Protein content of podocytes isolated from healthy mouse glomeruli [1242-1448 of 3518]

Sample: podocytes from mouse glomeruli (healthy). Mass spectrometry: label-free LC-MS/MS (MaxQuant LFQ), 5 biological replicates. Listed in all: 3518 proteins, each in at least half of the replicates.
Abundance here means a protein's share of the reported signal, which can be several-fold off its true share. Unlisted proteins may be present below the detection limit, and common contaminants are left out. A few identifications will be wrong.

gene_name	amount (ppm)	detected_in
Anp32e	83	5/5
Rcc1	83	5/5
Chchd6	83	5/5
Gspt1	83	5/5
Jak1	83	5/5
Gimap4	83	5/5
Lbr	83	5/5
Ndufb11	83	4/5
Rplp1	82	5/5
Atp11c	82	5/5
U2surp	82	5/5
Gart	82	5/5
Hars1	82	5/5
Bpnt1	82	5/5
Ckb	82	5/5
Srsf5	82	5/5
Gbp2	81	5/5
Snx5	81	5/5
Pafah1b2	81	4/5
Ncstn	81	5/5
G3bp1	81	5/5
Rab5a	81	5/5
Dach1	80	5/5
Pld1	80	5/5
Por	80	5/5
Cd82	80	4/5
Rpl36a	80	4/5
Ptgr3	80	5/5
Gstt1	80	5/5
Igf2r	80	5/5
Plod2	79	5/5
Hgs	79	5/5
Mrc2	79	5/5
Tpd52l2	79	5/5
Sec23b	79	5/5
Dtnb	79	5/5
Abce1	79	5/5
Adpgk	79	5/5
Pi4ka	79	5/5
Mtrex	79	5/5
Atp6v0d1	79	5/5
Supt5h	79	5/5
Arhgap24	78	5/5
Snrpa1	78	5/5
Emc2	77	5/5
Asl	77	5/5
Gmds	77	5/5
Plekhg1	77	5/5
Dync1li2	77	5/5
Psmb6	77	5/5
Ca13	77	5/5
Manf	77	5/5
Sparc	77	5/5
Cers2	77	5/5
Paics	77	5/5
Dock1	77	5/5
Cnot1	77	5/5
Abhd16a	76	5/5
Rap1b	76	5/5
Cldn5	76	4/5
Ankfy1	76	5/5
Dctn4	76	5/5
Lmcd1	76	4/5
Map1b	76	5/5
Ndufa13	76	5/5
Psma2	76	5/5
Rps15	75	5/5
Sf3a2	75	5/5
Smarca2	75	5/5
Sarnp	75	5/5
Ufl1	75	5/5
Gorasp2	75	5/5
Fxr2	75	5/5
Timm50	75	5/5
Golga3	75	5/5
Vps45	75	5/5
Bckdhb	74	5/5
Znf22	74	5/5
Ube2v1	74	5/5
Arfip1	74	5/5
Gmps	74	5/5
Golga5	74	5/5
Nans	74	5/5
Ptpa	74	5/5
Nup98	74	5/5
Faf2	74	5/5
Uqcrq	74	5/5
Atp13a1	73	5/5
Eif3f	73	5/5
Psmd5	73	5/5
Psmb3	73	5/5
Atp5mf	73	5/5
Pygm	73	5/5
Psme2	73	5/5
Ppa1	73	5/5
Chmp4b	72	5/5
Gls	72	5/5
Dpp3	72	5/5
Acsl1	72	5/5
Pitrm1	72	5/5
Mtx1	72	5/5
Shmt2	72	5/5
Scamp2	72	5/5
Sfxn3	72	5/5
Preb	72	5/5
Mccc1	72	5/5
Actr1b	72	4/5
Ggt5	72	4/5
Dhrs7	72	5/5
Ptk2	72	5/5
Hbb-b2	72	3/5
Colgalt1	72	5/5
Numb	71	5/5
Nptn	71	4/5
Pnkp	71	5/5
Sirpa	71	5/5
Wdfy1	71	5/5
Cisd1	71	5/5
Eif3m	71	5/5
Sri	71	5/5
Ilvbl	71	5/5
Ppp2r2a	70	5/5
Myh11	70	4/5
Cnpy2	70	5/5
Pgm3	70	5/5
Sel1l	70	5/5
Rnf213	70	5/5
Plaa	70	5/5
Acot7	70	5/5
Ola1	70	5/5
Dnajc10	70	5/5
Smarca4	70	5/5
Mccc2	70	5/5
Tecr	70	5/5
Akr7a2	70	5/5
Dnajc8	70	5/5
Pmm2	70	5/5
Osbp	70	5/5
Exoc7	69	5/5
Add3	69	5/5
Scfd1	69	5/5
Ctcf	69	5/5
Spr	69	5/5
Abcf1	69	5/5
Pfkl	69	5/5
Hmgb3	69	5/5
Cp	69	5/5
Eif2s2	69	5/5
Mtor	68	5/5
Mtap	68	5/5
Ceacam1	68	5/5
Sgpl1	68	5/5
Ddx42	68	5/5
Nt5c	68	5/5
Xpnpep1	67	5/5
Pnn	67	5/5
Rcc2	67	5/5
Ddx19a	67	5/5
Zyx	67	5/5
Get3	67	5/5
Tmem214	67	5/5
Scp2	67	5/5
Lemd2	67	5/5
Gtf2i	67	5/5
Vps4b	67	5/5
Ndufs4	67	5/5
Cops6	67	5/5
Adsl	67	5/5
Copg2	67	5/5
Cyp4b1	67	5/5
Arglu1	67	5/5
Impdh2	66	5/5
Atp6v1h	66	5/5
Pfkm	66	5/5
Mtnd5	66	5/5
Eps15	66	5/5
Hint2	66	4/5
Skt	66	5/5
Cyb5r1	66	5/5
Acad8	65	5/5
Trip6	65	5/5
Add1	65	5/5
Plxnb1	65	5/5
Psmb2	65	5/5
Ide	65	5/5
Agk	65	5/5
Map1s	65	5/5
Tmem33	65	5/5
Ckm	65	5/5
P4ha1	65	5/5
Rab5b	65	5/5
Wdr48	65	5/5
Cbx1	65	5/5
Glyr1	64	5/5
Exoc4	64	5/5
Blvra	64	5/5
Cd47	64	5/5
Ergic1	64	5/5
Plpp1	64	5/5
Mpc2	64	4/5
Slc25a13	64	5/5
Rbm25	64	5/5
Ppp2r5d	63	5/5
Prmt1	63	5/5
Nos1ap	63	5/5
Cdc5l	63	5/5
Ergic3	63	5/5